Proteome of human colorectal cancer tissue (1 to 277 of 9981)

Colorectal tumour tissue from patients was frozen, ground under liquid nitrogen and lysed in urea, then digested with trypsin and measured by label-free data-independent acquisition. The cohort spans tumours with and without activating mutations in KRAS, a small GTPase that relays growth-factor signals and is frequently mutated in colorectal cancer, and here both kinds are considered together. Because whole tumour pieces were used, the material includes cancer epithelium along with surrounding stroma, muscle, blood and immune cells.

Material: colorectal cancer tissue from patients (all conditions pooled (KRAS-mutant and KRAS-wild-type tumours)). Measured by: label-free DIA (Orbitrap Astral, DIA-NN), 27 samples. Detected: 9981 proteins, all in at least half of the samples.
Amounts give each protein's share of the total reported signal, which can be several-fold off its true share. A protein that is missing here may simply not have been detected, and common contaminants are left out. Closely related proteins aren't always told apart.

- HBB – Hemoglobin subunit beta [P68871]	29000 ppm
- ALB – Albumin [A0A087WWT3]	19000 ppm
- HBA1 – Hemoglobin subunit alpha [P69905]	18000 ppm
- ACTG2 – Actin, gamma-enteric smooth muscle [P63267]	18000 ppm
- ALB – Albumin [P02768]	17000 ppm
- H2BC11/H2BC17/H2BC3/… – Histone H2B type 1-J [P06899]	16000 ppm
- H2AX – Histone H2AX [P16104]	10000 ppm
- H3C1 – Histone H3.1 [P68431]	8500 ppm
- ACTG1 – Actin, cytoplasmic 2 [P63261]	8100 ppm
- COL1A1 – Collagen alpha-1(I) chain [P02452]	7300 ppm
- H4C1 – Histone H4 [P62805]	7100 ppm
- IGHG2 – Immunoglobulin heavy constant gamma 2 [P01859]	6700 ppm
- PPIA – Peptidyl-prolyl cis-trans isomerase A [P62937]	6400 ppm
- VIM – Vimentin [P08670]	6000 ppm
- GAPDH – Glyceraldehyde-3-phosphate dehydrogenase [P04406]	5900 ppm
- IGHG1 – Immunoglobulin heavy constant gamma 1 [P01857]	5800 ppm
- KRT8 – Keratin, type II cytoskeletal 8 [P05787]	5700 ppm
- KRT19 – Keratin, type I cytoskeletal 19 [P08727]	5600 ppm
- EEF1A1 – Elongation factor 1-alpha 1 [P68104]	5500 ppm
- IGKC – Immunoglobulin kappa constant [P01834]	4600 ppm
- H1-4 – Histone H1.4 [P10412]	4100 ppm
- TUBA4A – Tubulin alpha-4A chain [P68366]	4000 ppm
- AGR2 – Anterior gradient protein 2 homolog [O95994]	3800 ppm
- KRT18 – Keratin, type I cytoskeletal 18 [P05783]	3800 ppm
- S100A6 – Protein S100-A6 [P06703]	3800 ppm
- TPM1 – Tropomyosin 1 [Q6ZN40]	3700 ppm
- ACTB – Actin, cytoplasmic 1 [A0A2R8YGF8]	3600 ppm
- TUBA1C – Tubulin alpha-1C chain [Q9BQE3]	3500 ppm
- TMSB4X – Thymosin beta-4 [P62328]	3400 ppm
- CFL1 – Cofilin-1 [P23528]	3300 ppm
- FABP1 – Fatty acid-binding protein, liver [P07148]	3300 ppm
- PFN1 – Profilin-1 [P07737]	3300 ppm
- PTMA – Prothymosin alpha [P06454]	3100 ppm
- YWHAZ – 14-3-3 protein zeta/delta [P63104]	3000 ppm
- HSPD1 – 60 kDa heat shock protein, mitochondrial [P10809]	3000 ppm
- MIF – Macrophage migration inhibitory factor [P14174]	2800 ppm
- TUBB4B – Tubulin beta-4B chain [P68371]	2600 ppm
- PRDX4 – Peroxiredoxin-4 [Q13162]	2600 ppm
- TPM4 – Tropomyosin alpha-4 chain [P67936]	2500 ppm
- LGALS1 – Galectin-1 [P09382]	2500 ppm
- LDHA – L-lactate dehydrogenase A chain [P00338]	2500 ppm
- ANXA2 – Annexin A2 [P07355]	2400 ppm
- PKM – Pyruvate kinase PKM [P14618]	2400 ppm
- TXN – Thioredoxin [P10599]	2400 ppm
- HSP90AA1 – Heat shock protein HSP 90-alpha [P07900]	2400 ppm
- LGALS4 – Galectin-4 [P56470]	2400 ppm
- IGHA1 – Immunoglobulin heavy constant alpha 1 [P01876]	2300 ppm
- YWHAE – 14-3-3 protein epsilon [P62258]	2300 ppm
- ENO1 – Alpha-enolase [P06733]	2200 ppm
- CALM1/CALM2/CALM3 – Calmodulin-1 [P0DP23]	2200 ppm
- TAGLN – Transgelin [Q01995]	2200 ppm
- TPI1 – Triosephosphate isomerase [P60174]	2100 ppm
- SLC25A5 – ADP/ATP translocase 2 [P05141]	2100 ppm
- PGK1 – Phosphoglycerate kinase 1 [P00558]	2100 ppm
- ALDOA – Fructose-bisphosphate aldolase A [P04075]	2000 ppm
- MYL6 – Myosin light polypeptide 6 [P60660]	2000 ppm
- NME1 – Nucleoside diphosphate kinase A [P15531]	2000 ppm
- PDIA3 – Protein disulfide-isomerase A3 [P30101]	2000 ppm
- LGALS3 – Galectin-3 [P17931]	2000 ppm
- H1-5 – Histone H1.5 [P16401]	2000 ppm
- MDH2 – Malate dehydrogenase, mitochondrial [P40926]	1900 ppm
- HSP90AB1 – Heat shock protein HSP 90-beta [P08238]	1900 ppm
- RPS27A – Ubiquitin-ribosomal protein eS31 fusion protein [P62979]	1900 ppm
- EZR – Ezrin [P15311]	1800 ppm
- HSPA8 – Heat shock cognate 71 kDa protein [P11142]	1800 ppm
- ATP5F1B – ATP synthase F(1) complex subunit beta, mitochondrial [P06576]	1800 ppm
- DEFA3 – Neutrophil defensin 3 [P59666]	1800 ppm
- APOA1 – Apolipoprotein A-I [P02647]	1800 ppm
- PRDX5 – Peroxiredoxin-5, mitochondrial [P30044]	1700 ppm
- S100A10 – Protein S100-A10 [P60903]	1700 ppm
- FLNA – Filamin-A [P21333]	1700 ppm
- TF – Serotransferrin [P02787]	1700 ppm
- AHNAK – Neuroblast differentiation-associated protein AHNAK [Q09666]	1700 ppm
- GSTP1 – Glutathione S-transferase P [P09211]	1700 ppm
- PRDX1 – Peroxiredoxin-1 [Q06830]	1700 ppm
- HSPE1 – 10 kDa heat shock protein, mitochondrial [P61604]	1700 ppm
- COX5B – Cytochrome c oxidase subunit 5B, mitochondrial [P10606]	1600 ppm
- HSP90B1 – Endoplasmin [P14625]	1600 ppm
- TUBB – Tubulin beta chain [P07437]	1600 ppm
- FCGBP – IgGFc-binding protein [Q9Y6R7]	1600 ppm
- S100A8 – Protein S100-A8 [P05109]	1600 ppm
- HPR – Haptoglobin-related protein [P00739]	1500 ppm
- SERPINA1 – Alpha-1-antitrypsin [P01009]	1500 ppm
- CA1 – Carbonic anhydrase 1 [P00915]	1400 ppm
- HNRNPA2B1 – Heterogeneous nuclear ribonucleoproteins A2/B1 [P22626]	1400 ppm
- IGLL5 – Immunoglobulin lambda-like polypeptide 5 [B9A064]	1400 ppm
- HNRNPK – Heterogeneous nuclear ribonucleoprotein K [P61978]	1400 ppm
- CTSD – Cathepsin D [P07339]	1400 ppm
- P4HB – Protein disulfide-isomerase [P07237]	1400 ppm
- MYH9 – Myosin-9 [P35579]	1400 ppm
- ATP5F1A – ATP synthase F(1) complex subunit alpha, mitochondrial [P25705]	1400 ppm
- COL6A3 – Collagen alpha-3(VI) chain [P12111]	1400 ppm
- H3-7 – Histone H3-7 [Q5TEC6]	1400 ppm
- HBD – Hemoglobin subunit delta [P02042]	1400 ppm
- YWHAB – 14-3-3 protein beta/alpha [P31946]	1400 ppm
- S100A11 – Protein S100-A11 [P31949]	1300 ppm
- EEF2 – Elongation factor 2 [P13639]	1300 ppm
- COL6A2 – Collagen alpha-2(VI) chain [P12110]	1300 ppm
- TTN – Titin [Q8WZ42]	1300 ppm
- PPIB – Peptidyl-prolyl cis-trans isomerase B [P23284]	1300 ppm
- APOA2 – Apolipoprotein A-II [P02652]	1300 ppm
- LUM – Lumican [P51884]	1300 ppm
- GSN – Gelsolin [P06396]	1300 ppm
- HSPA5 – Endoplasmic reticulum chaperone BiP [P11021]	1300 ppm
- COL6A1 – Collagen alpha-1(VI) chain [P12109]	1300 ppm
- ANXA5 – Annexin A5 [P08758]	1300 ppm
- HNRNPC – Heterogeneous nuclear ribonucleoproteins C1/C2 [P07910]	1200 ppm
- RPLP2 – Large ribosomal subunit protein P2 [P05387]	1200 ppm
- PRDX2 – Peroxiredoxin-2 [P32119]	1200 ppm
- S100A9 – Protein S100-A9 [P06702]	1200 ppm
- MYL9 – Myosin regulatory light polypeptide 9 [P24844]	1200 ppm
- CALR – Calreticulin [P27797]	1200 ppm
- KLF4 – Krueppel-like factor 4 [O43474]	1200 ppm
- HNRNPU – Heterogeneous nuclear ribonucleoprotein U [Q00839]	1200 ppm
- TPM3 – Tropomyosin 3 [A0A087WWU8]	1200 ppm
- NPM1 – Nucleophosmin [P06748]	1100 ppm
- COX4I1 – Cytochrome c oxidase subunit 4 isoform 1, mitochondrial [P13073]	1100 ppm
- HSPB1 – Heat shock protein beta-1 [P04792]	1100 ppm
- RAN – GTP-binding nuclear protein Ran [P62826]	1100 ppm
- CLIC1 – Chloride intracellular channel protein 1 [O00299]	1100 ppm
- CAP1 – Adenylyl cyclase-associated protein 1 [Q01518]	1100 ppm
- CKB – Creatine kinase B-type [P12277]	1100 ppm
- TAGLN2 – Transgelin-2 [P37802]	1100 ppm
- LDHB – L-lactate dehydrogenase B chain [P07195]	1100 ppm
- CFL2 – Cofilin-2 [Q9Y281]	1100 ppm
- TGFBI – Transforming growth factor-beta-induced protein ig-h3 [Q15582]	1100 ppm
- AGRN – Agrin [O00468]	1100 ppm
- PCBP1 – Poly(rC)-binding protein 1 [Q15365]	1100 ppm
- SLC25A3 – Solute carrier family 25 member 3 [Q00325]	1000 ppm
- PEBP1 – Phosphatidylethanolamine-binding protein 1 [P30086]	1000 ppm
- SHTN1 – Shootin-1 [A0MZ66]	1000 ppm
- EEF1B2 – Elongation factor 1-beta [P24534]	1000 ppm
- RPS7 – Small ribosomal subunit protein eS7 [P62081]	1000 ppm
- PSME1 – Proteasome activator complex subunit 1 [Q06323]	1000 ppm
- ACTN1 – Alpha-actinin-1 [P12814]	980 ppm
- EIF4A1 – Eukaryotic initiation factor 4A-I [P60842]	980 ppm
- RPL12 – Large ribosomal subunit protein uL11 [P30050]	970 ppm
- HSPA1A/HSPA1B – Heat shock 70 kDa protein 1A [P0DMV8]	960 ppm
- MDH1 – Malate dehydrogenase, cytoplasmic [P40925]	960 ppm
- LMNA – Prelamin-A/C [P02545]	950 ppm
- S100A4 – Protein S100-A4 [P26447]	950 ppm
- MUC2 – Mucin-2 [Q02817]	950 ppm
- PIGR – Polymeric immunoglobulin receptor [P01833]	950 ppm
- PARK7 – Parkinson disease protein 7 [Q99497]	950 ppm
- YWHAG – 14-3-3 protein gamma [P61981]	950 ppm
- H2BC13 – Histone H2B type 1-L [Q99880]	930 ppm
- FBN1 – Fibrillin-1 [P35555]	930 ppm
- NCL – Nucleolin [P19338]	920 ppm
- ATP1A1 – Sodium/potassium-transporting ATPase subunit alpha-1 [P05023]	920 ppm
- HPX – Hemopexin [P02790]	920 ppm
- TMSB10 – Thymosin beta-10 [P63313]	920 ppm
- PPA1 – Inorganic pyrophosphatase [Q15181]	920 ppm
- RPL23A – Large ribosomal subunit protein uL23 [P62750]	920 ppm
- VDAC1 – Non-selective voltage-gated ion channel VDAC1 [P21796]	910 ppm
- CTSB – Cathepsin B [P07858]	910 ppm
- IGHG4 – Immunoglobulin heavy constant gamma 4 [P01861]	910 ppm
- FBN2 – Fibrillin-2 [P35556]	900 ppm
- RAB6A – Ras-related protein Rab-6A [P20340]	900 ppm
- PRDX3 – Thioredoxin-dependent peroxide reductase, mitochondrial [P30048]	900 ppm
- HP – Haptoglobin [P00738]	880 ppm
- RPS21 – Small ribosomal subunit protein eS21 [P63220]	880 ppm
- TXNDC5 – Thioredoxin domain-containing protein 5 [Q8NBS9]	880 ppm
- RPL6 – Large ribosomal subunit protein eL6 [Q02878]	880 ppm
- CLTC – Clathrin heavy chain 1 [Q00610]	870 ppm
- EEF1D – Elongation factor 1-delta [P29692]	870 ppm
- CS – Citrate synthase, mitochondrial [O75390]	870 ppm
- TALDO1 – Transaldolase [P37837]	870 ppm
- TUBB2A – Tubulin beta-2A chain [Q13885]	860 ppm
- PTGES3 – Prostaglandin E synthase 3 [Q15185]	850 ppm
- LMNB1 – Lamin-B1 [P20700]	850 ppm
- HSPA2 – Heat shock-related 70 kDa protein 2 [P54652]	850 ppm
- RPLP1 – Large ribosomal subunit protein P1 [P05386]	850 ppm
- SELENBP1 – Methanethiol oxidase [Q13228]	850 ppm
- FGB – Fibrinogen beta chain [P02675]	850 ppm
- GDI2 – Rab GDP dissociation inhibitor beta [P50395]	840 ppm
- CAPZA1 – F-actin-capping protein subunit alpha-1 [P52907]	840 ppm
- WDR1 – WD repeat-containing protein 1 [O75083]	840 ppm
- RACK1 – Small ribosomal subunit protein RACK1 [P63244]	840 ppm
- PDIA6 – Protein disulfide-isomerase A6 [Q15084]	840 ppm
- HNRNPA1 – Heterogeneous nuclear ribonucleoprotein A1 [P09651]	840 ppm
- RAP1A – Ras-related protein Rap-1A [P62834]	840 ppm
- LCP1 – Plastin-2 [P13796]	830 ppm
- ACTA1 – Actin, alpha skeletal muscle [P68133]	830 ppm
- HNRNPD – Heterogeneous nuclear ribonucleoprotein D0 [Q14103]	830 ppm
- CSTB – Cystatin-B [P04080]	830 ppm
- RPS25 – Small ribosomal subunit protein eS25 [P62851]	820 ppm
- GNA13 – Guanine nucleotide-binding protein subunit alpha-13 [Q14344]	820 ppm
- RPS3 – Small ribosomal subunit protein uS3 [P23396]	810 ppm
- HADH – Hydroxyacyl-coenzyme A dehydrogenase, mitochondrial [Q16836]	810 ppm
- HMGB1 – High mobility group protein B1 [P09429]	810 ppm
- GPI – Glucose-6-phosphate isomerase [P06744]	810 ppm
- DCN – Decorin [P07585]	810 ppm
- CYCS – Cytochrome c [P99999]	810 ppm
- LASP1 – LIM and SH3 domain protein 1 [Q14847]	800 ppm
- DNAH5 – Dynein axonemal heavy chain 5 [Q8TE73]	800 ppm
- MYH11 – Myosin-11 [P35749]	790 ppm
- ANXA11 – Annexin A11 [P50995]	790 ppm
- RPS6 – Small ribosomal subunit protein eS6 [P62753]	790 ppm
- CDC42 – Cell division control protein 42 homolog [P60953]	780 ppm
- TKT – Transketolase [P29401]	780 ppm
- VCP – Transitional endoplasmic reticulum ATPase [P55072]	780 ppm
- GSTO1 – Glutathione S-transferase omega-1 [P78417]	780 ppm
- B2M – Beta-2-microglobulin [P61769]	770 ppm
- HINT1 – Adenosine 5'-monophosphoramidase HINT1 [P49773]	770 ppm
- MAP2K2 – Dual specificity mitogen-activated protein kinase kinase 2 [P36507]	770 ppm
- COX5A – Cytochrome c oxidase subunit 5A, mitochondrial [P20674]	770 ppm
- ARF1 – ADP-ribosylation factor 1 [P84077]	770 ppm
- CLC – Galectin-10 [Q05315]	760 ppm
- GNB2 – Guanine nucleotide-binding protein G(I)/G(S)/G(T) subunit beta-2 [P62879]	760 ppm
- PGAM1 – Phosphoglycerate mutase 1 [P18669]	760 ppm
- SOD2 – Superoxide dismutase [Mn], mitochondrial [P04179]	760 ppm
- PHB2 – Prohibitin-2 [Q99623]	760 ppm
- DBI – Acyl-CoA-binding protein [P07108]	750 ppm
- ACTN4 – Alpha-actinin-4 [H7C144]	750 ppm
- VDAC2 – Non-selective voltage-gated ion channel VDAC2 [P45880]	740 ppm
- IDH2 – Isocitrate dehydrogenase [NADP], mitochondrial [P48735]	740 ppm
- PCBP2 – Poly(rC)-binding protein 2 [Q15366]	730 ppm
- S100P – Protein S100-P [P25815]	730 ppm
- RPS4X – Small ribosomal subunit protein eS4, X isoform [P62701]	720 ppm
- TPM2 – Tropomyosin beta chain [A7XZE4]	710 ppm
- ERP29 – Endoplasmic reticulum resident protein 29 [P30040]	710 ppm
- NANS – N-acetylneuraminate-9-phosphate synthase [Q9NR45]	700 ppm
- NME2 – Nucleoside diphosphate kinase B [P22392]	700 ppm
- RPSA – Small ribosomal subunit protein uS2 [P08865]	700 ppm
- RAB1B – Ras-related protein Rab-1B [Q9H0U4]	700 ppm
- KRT20 – Keratin, type I cytoskeletal 20 [P35900]	700 ppm
- IGHA2 – Immunoglobulin heavy constant alpha 2 [P01877]	700 ppm
- ATP5MG – ATP synthase F(0) complex subunit g, mitochondrial [O75964]	700 ppm
- SUB1 – Activated RNA polymerase II transcriptional coactivator p15 [P53999]	690 ppm
- RPS3A – Small ribosomal subunit protein eS1 [P61247]	690 ppm
- MYL12B/MYL12A – Myosin regulatory light chain 12B [O14950]	680 ppm
- FGG – Fibrinogen gamma chain [P02679]	680 ppm
- VCL – Vinculin [P18206]	680 ppm
- MVP – Major vault protein [Q14764]	670 ppm
- ETHE1 – Persulfide dioxygenase ETHE1, mitochondrial [O95571]	670 ppm
- RPL7 – Large ribosomal subunit protein uL30 [P18124]	670 ppm
- RPL22 – Large ribosomal subunit protein eL22 [P35268]	670 ppm
- COX6C – Cytochrome c oxidase subunit 6C [P09669]	670 ppm
- SERPINH1 – Serpin H1 [P50454]	660 ppm
- HSPA9 – Stress-70 protein, mitochondrial [P38646]	660 ppm
- HNRNPH2 – Heterogeneous nuclear ribonucleoprotein H2 [P55795]	660 ppm
- ARPC4 – Actin-related protein 2/3 complex subunit 4 [P59998]	660 ppm
- CMPK1 – UMP-CMP kinase [P30085]	650 ppm
- PDIA4 – Protein disulfide-isomerase A4 [P13667]	650 ppm
- FGA – Fibrinogen alpha chain [P02671]	650 ppm
- HLA-A – HLA class I histocompatibility antigen, A alpha chain [P04439]	640 ppm
- POSTN – Periostin [Q15063]	640 ppm
- GANAB – Neutral alpha-glucosidase AB [Q14697]	640 ppm
- RPL14 – Large ribosomal subunit protein eL14 [P50914]	620 ppm
- RAC1 – Ras-related C3 botulinum toxin substrate 1 [P63000]	620 ppm
- EIF5A – Eukaryotic translation initiation factor 5A-1 [P63241]	620 ppm
- RPS12 – Small ribosomal subunit protein eS12 [P25398]	610 ppm
- FUS – RNA-binding protein FUS [P35637]	610 ppm
- IGKV3-7 – Probable non-functional immunoglobulin kappa variable 3-7 [A0A075B6H7]	610 ppm
- DSTN – Destrin [P60981]	610 ppm
- PABPC1 – Polyadenylate-binding protein 1 [P11940]	610 ppm
- CORO1A – Coronin-1A [P31146]	610 ppm
- PRDX6 – Peroxiredoxin-6 [P30041]	610 ppm
- RPS2 – Small ribosomal subunit protein uS5 [P15880]	600 ppm
- DES – Desmin [P17661]	600 ppm
- SRI – Sorcin [P30626]	600 ppm
- PKP2 – Plakophilin-2 [Q99959]	600 ppm
- SMG1 – Serine/threonine-protein kinase SMG1 [Q96Q15]	600 ppm
- ANXA6 – Annexin A6 [P08133]	600 ppm
- YWHAQ – 14-3-3 protein theta [P27348]	600 ppm
- COX7A2 – Cytochrome c oxidase subunit 7A2, mitochondrial [P14406]	600 ppm
- UBE2N – Ubiquitin-conjugating enzyme E2 N [P61088]	600 ppm
- ACTR2 – Actin-related protein 2 [P61160]	590 ppm
- BGN – Biglycan [P21810]	590 ppm
- XPNPEP3 – Xaa-Pro aminopeptidase 3 [Q9NQH7]	590 ppm
- TGM2 – Protein-glutamine gamma-glutamyltransferase 2 [P21980]	590 ppm
- COL3A1 – Collagen alpha-1(III) chain [P02461]	590 ppm
- MT-CO2 – Cytochrome c oxidase subunit 2 [P00403]	590 ppm
- ATP6V1A – V-type proton ATPase catalytic subunit A [P38606]	590 ppm
- EIF3D – Eukaryotic translation initiation factor 3 subunit D [O15371]	580 ppm
- RPS19 – Small ribosomal subunit protein eS19 [P39019]	580 ppm
- PHB1 – Prohibitin 1 [P35232]	580 ppm

Haemoglobin, albumin and immunoglobulins rank near the top, which reflects blood and plasma held within the tissue, not tumour cells. Smooth-muscle gamma-actin (ACTG2) and collagen I point to muscle wall and stroma in the pieces. The intestinal epithelial markers keratins 8, 18 and 19, AGR2, FABP1 and galectin-4 are also well represented.